== Steroids and a phthalate metabolite in rat placenta after maternal DEHP exposure ==

Pregnant Sprague-Dawley rats on a control diet were exposed to the plasticizer di(2-ethylhexyl) phthalate (DEHP) or left unexposed. Placentas were collected and measured with a targeted LC-MS/MS panel of steroid hormones plus mono(2-ethylhexyl) phthalate (MEHP). MEHP is the main hydrolysis product of DEHP, and the study asks whether such exposure, possibly by disturbing zinc homeostasis, alters glucocorticoid handling at the maternal–fetal interface.

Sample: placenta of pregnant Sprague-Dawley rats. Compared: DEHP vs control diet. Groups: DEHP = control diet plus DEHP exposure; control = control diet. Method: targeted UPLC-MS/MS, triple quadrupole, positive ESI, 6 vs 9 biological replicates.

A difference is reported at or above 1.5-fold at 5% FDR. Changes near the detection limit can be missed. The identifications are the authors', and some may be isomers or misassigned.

Of 15 compounds tested, 1 was higher and none lower in “DEHP” than in “control”.

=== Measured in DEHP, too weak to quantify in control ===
Mono(2-ethylhexyl) phthalate: 6/6 replicates.

MEHP was detected only in placentas from exposed dams and not in unexposed ones, which confirms that the DEHP metabolite reached the placenta. None of the steroids in the panel passed the threshold for change.